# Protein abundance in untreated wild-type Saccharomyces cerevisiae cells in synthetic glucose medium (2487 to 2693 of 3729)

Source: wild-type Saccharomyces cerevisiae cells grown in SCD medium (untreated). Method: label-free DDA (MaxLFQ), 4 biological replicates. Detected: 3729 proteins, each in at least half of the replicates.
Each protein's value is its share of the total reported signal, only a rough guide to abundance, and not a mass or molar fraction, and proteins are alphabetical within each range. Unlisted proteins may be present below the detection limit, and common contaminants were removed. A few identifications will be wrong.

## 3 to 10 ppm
• ACK1
• ADA2
• ADP1
• ALR1
• ANT1
• APL1
• ARF3
• ARG2
• ARL3
• ARO10
• ASG1
• ATG21
• AVT3
• BAP2
• BAP3
• BCS1
• BMT6
• BOI2
• BRF1
• BTS1
• BUD17
• BUD6
• CCL1
• CCW12
• CDC36
• CDC8
• CEM1
• CIA1
• COG3
• COG4
• CSN12
• CTP1
• CWC15
• CYC3
• DCD1
• DCR2
• DFG5
• DOT6
• ECM31
• EFM2
• EPT1
• ESC1
• FAD1
• FCP1
• FIP1
• FMN1
• FMP32
• FPS1
• GAL11
• GDE1
• GEF1
• GFD1
• GPH1
• GPI13
• GPI8
• GTR1
• HBN1
• HCS1
• HDA2
• HIR1
• HSF1
• HSH155
• HSL7
• HUL5
• IES4
• IMP2'
• IRC21
• ISW2
• IVY1
• KIN1
• KOG1
• LCL2
• LSM3
• MAD2
• MCP2
• MCT1
• MDL1
• MDL2
• MDV1
• MEH1
• MET4
• MIC12
• MIX23
• MLF3
• MOB1
• MRH4
• MRP17
• MRPL16
• MRPL24
• MRPL27
• MRPL28
• MRPL36
• MRPS16
• MRS3
• MSF1
• MSI1
• MSS4
• MSY1
• MTO1
• MUD2
• MUM2
• MXR2
• NAT2
• NAT3
• NCA2
• NST1
• NUF2
• NYV1
• OCA4
• ORM1
• ORT1
• PAN3
• PBP2
• PGD1
• PKR1
• PNG1
• POA1
• POP6
• PRP11
• PRP39
• PRP42
• PRP8
• PSY2
• PTR2
• PUN1
• RCF1
• RCO1
• RER2
• RFT1
• RHB1
• RHO2
• RIM11
• RNH203
• ROT1
• RSA3
• RSE1
• RSM27
• RTT107
• RXT2
• SAC7
• SCW11
• SDH4
• SDS24
• SEC39
• SGD1
• SIF2
• SKG6
• SLS1
• SMF3
• SNF2
• SRN2
• SSK2
• STE12
• STE18
• SUS1
• SVP26
• SWC4
• SWI1
• SWI4
• TAF10
• TAF11
• TAP42
• TDA2
• TEX1
• TFB3
• TFB6
• TGL1
• THI6
• TIM21
• TLG1
• TNA1
• TPT1
• TRS33
• TUB4
• UBP8
• UBX5
• UGO1
• VHS2
• VPS16
• VPS24
• VPS28
• VPS54
• VPS60
• VSB1
• VTS1
• XKS1
• YAF9
• YAP1
• YBL028C
• YBR287W
• YCL012C
• YDL157C
• YER034W
• YER152C
• YGR017W
• YHR097C
• YIP4
• YJL049W
• YJR096W
• YLR361C-A
• YLR363W-A
• YML108W
• YNR065C
• YPR147C
• YRF1-6/YRF1-7/YRF1-3/…
• YRO2
• YSP2